PF3D7_0422600 – Uncharacterized protein, Plasmodium falciparum [Q8IFP0]

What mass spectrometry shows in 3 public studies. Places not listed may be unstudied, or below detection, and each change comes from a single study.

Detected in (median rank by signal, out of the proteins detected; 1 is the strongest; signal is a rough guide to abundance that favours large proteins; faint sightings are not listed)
• stage V gametocytes — #680 of 2300 (1 study)
• gametocytes — #970 of 4300 (1 study)
• cultured cells (Plasmodium falciparum with Homo sapiens) — #970 of 2500 (1 study)
• cultured cells — #1900 of 4100 (1 study)

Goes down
• Plasmodium falciparum gametocytes in cultured human red blood cells; GD1 knockout vs wild type, day 5: 1.9x (n=5)